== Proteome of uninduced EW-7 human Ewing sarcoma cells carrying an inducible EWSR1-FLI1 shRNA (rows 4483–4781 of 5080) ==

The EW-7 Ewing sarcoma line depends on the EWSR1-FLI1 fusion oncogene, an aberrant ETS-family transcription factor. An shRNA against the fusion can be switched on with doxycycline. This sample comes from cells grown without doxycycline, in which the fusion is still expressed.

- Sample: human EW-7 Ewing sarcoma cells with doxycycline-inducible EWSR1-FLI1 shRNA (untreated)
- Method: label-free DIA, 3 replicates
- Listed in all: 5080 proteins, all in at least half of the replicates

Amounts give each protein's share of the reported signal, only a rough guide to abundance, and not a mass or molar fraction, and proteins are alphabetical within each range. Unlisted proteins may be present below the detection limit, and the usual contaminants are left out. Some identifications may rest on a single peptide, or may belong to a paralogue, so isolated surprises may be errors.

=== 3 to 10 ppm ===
- ABCC4
- ABHD11
- ABI2
- ABL1
- ABRACL
- ACSL5
- AGO1
- AKT1
- ALAD
- ALOX5
- ANTXR2
- APLP2
- ARAP3
- ARHGDIB
- ATP5PF
- AUH
- AURKB
- B3GLCT
- BACC1
- BACE2
- BCKDHB
- BCR
- BTNL9
- C18orf21
- C2orf76
- CADPS2
- CASZ1
- CBLL1
- CCNL1
- CCS
- CD320
- CD9
- CDC42EP4
- CENPB
- CERS4
- CFAP298
- CGNL1
- CHCHD2
- CHD1
- CLCN3
- CNRIP1
- COQ9
- CORO1A
- CRTC3
- DCDC2
- DDAH1
- DDT
- DTNBP1
- EHBP1L1
- ELP6
- EPHB4
- F8A1
- FAM120C
- FAM20A
- FCSK
- FSD1
- FTSJ1
- GBP1
- GCSH
- GLRX
- GMIP
- GPATCH11
- GTF2E1
- GTF2H4
- GTPBP3
- HINT2
- HSP90AA5P
- IFRD2
- IFT27
- INTS12
- INTS4
- ITM2B
- JAM3
- KANSL3
- KDM6A
- KIAA2013
- KSR1
- LRCH1
- LYSMD2
- LYST
- MAZ
- MCFD2
- MED12
- MED27
- MPHOSPH6
- MRFAP1
- MRPL51
- MRPL57
- MSMO1
- MT-ND6
- MTG1
- MTG2
- MTX3
- MX2
- NDUFC2
- NEMP1
- NKAP
- NME3
- NME4
- NME7
- NOL12
- NUF2
- OARD1
- ORC4
- PAAF1
- PACSIN3
- PCDHA13
- PFDN1
- PLTP
- PNISR
- POP4
- PPP1R11
- PPP2CB
- PRKACB
- PSD4
- PTGR2
- PTPN7
- RAB27A
- RAF1
- RBFOX2
- RBMX2
- RNASEH2C
- RNF130
- RNF214
- RPS27L
- RRAS
- RRAS2
- RRP36
- RXRA
- SBNO1
- SCAI
- SH3PXD2A
- SHROOM2
- SLC19A1
- SLC30A9
- SLC35F6
- SQLE
- SSBP3
- STARD3NL
- STX10
- SUMO2
- SUPT4H1
- TFB1M
- THG1L
- THSD4
- TMEM128
- TMEM168
- TMEM184C
- TMEM263
- TOR1B
- TRIM38
- TSEN34
- TSPAN5
- TSSC4
- TUBGCP6
- UBE2D2
- UBE2E1
- UBE2J1
- UCHL3
- UNC119
- USP22
- USP32
- YIPF3
- YIPF5
- ZFPL1
- ZNF579
- ZNRD2
- ZSCAN20

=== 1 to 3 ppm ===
- ABCB8
- ACTG1
- ALG9
- ARFIP2
- ARHGEF18
- ARR3
- BRK1
- BUD13
- C19orf47
- C1QTNF3
- C5orf24
- CAAP1
- CARD19
- CASTOR2
- CBX2
- CDYL
- CHML
- COQ8B
- COX7B
- CPQ
- CRIPT
- CXXC1
- DCAF6
- DDX60
- DEGS1
- DGKA
- DYSF
- EML2
- EP300
- ERCC3
- ERLEC1
- EVC
- EZH1
- FAM114A1
- FAT1
- FBXO44
- FER
- FHL3
- FIBP
- FMO1
- FOXP4
- FRAS1
- GLCCI1
- GOLGA7
- GPAT3
- GPAT4
- GPN3
- GSTA2
- HEATR6
- HPS6
- HS6ST2
- IL1RL1
- INO80
- INTS8
- IQCA1L
- KAT6A
- KATNAL1
- KIF3B
- KIFAP3
- KIN
- KLF16
- KTI12
- LIMCH1
- MED30
- MID1
- MLST8
- MRTFB
- MYD88
- NAF1
- NCAM1
- NCOA4
- NKIRAS2
- NR2C2AP
- NRAS
- NRGN
- NSMAF
- OXSM
- PANK2
- PIP5K1A
- PKP2
- PLXNA1
- PMM1
- POLG2
- PPM1H
- PPP1R2
- PPP2R5A
- PPP3CB
- PRAME
- PRRC2B
- PSTPIP1
- RANBP10
- RBL1
- RRAGA
- RRAGB
- RREB1
- RTKN
- RYBP
- SAAL1
- SDHD
- SDR39U1
- SEPTIN4
- SFT2D3
- SH3BGRL
- SLBP
- SLC39A9
- SLC67A1
- SLC9A6
- SLU7
- SMAD2
- SRGAP2
- SULT1B1
- TBPL1
- TBX3
- THADA
- TLK1
- TMEM161A
- TMEM179B
- TMEM41A
- TOP3A
- TOX4
- TTYH3
- UBE2L6
- VPS50
- WIPI2
- YIPF4
- ZC3H8
- ZFX
- ZNF217
- ZNF292
- ZNF384
- ZWILCH